## Macaca mulatta DYNLRB1 (Dynein light chain roadblock)

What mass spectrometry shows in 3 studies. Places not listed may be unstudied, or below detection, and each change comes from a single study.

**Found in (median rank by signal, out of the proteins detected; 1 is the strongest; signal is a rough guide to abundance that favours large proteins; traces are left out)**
- hippocampus  no. 510 of 5800 (1 study)
- ovary  no. 460 of 4400 (1 study)
- aortic arch  no. 520 of 4800 (1 study)
- hypothalamus  no. 600 of 6100 (1 study)
- stomach  no. 660 of 6600 (1 study)
- supramarginal gyrus  no. 670 of 6200 (1 study)
- frontal pole  no. 660 of 6000 (1 study)
- pituitary gland  no. 740 of 7200 (1 study)
- skin of back  no. 640 of 5300 (1 study)
- carotid artery  no. 590 of 4500 (1 study)
- femoral artery  no. 530 of 3500 (1 study)
- cecum  no. 750 of 6500 (1 study)
- fallopian tube  no. 800 of 6400 (1 study)
- superior temporal gyrus  no. 770 of 6000 (1 study)
- lung  no. 790 of 6200 (1 study)
- adrenal gland  no. 890 of 7100 (1 study)
- thymus  no. 880 of 6800 (1 study)
- kidney  no. 860 of 5900 (1 study)
- duodenum  no. 890 of 5900 (1 study)
- femoral vein  no. 670 of 3300 (1 study)
- ileocecum  no. 900 of 5300 (1 study)
- pancreas  no. 950 of 5300 (1 study)
- uterus  no. 920 of 4800 (1 study)
- thyroid gland  no. 980 of 5000 (1 study)
- spleen  no. 1100 of 6400 (1 study)
- facial skin  no. 850 of 3400 (1 study)
- heart  no. 960 of 3300 (1 study)
- skeletal muscle  no. 800 of 2000 (1 study)
- entorhinal cortex  no. 730 of 1300 (1 study)
- dorsolateral prefrontal cortex  no. 750 of 1100 (1 study)
- liver  no. 1900 of 4900 (1 study)

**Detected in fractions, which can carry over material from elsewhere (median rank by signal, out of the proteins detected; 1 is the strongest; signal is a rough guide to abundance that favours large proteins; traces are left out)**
- prefrontal cortex, heat-stable fraction  no. 330 of 1200 (1 study)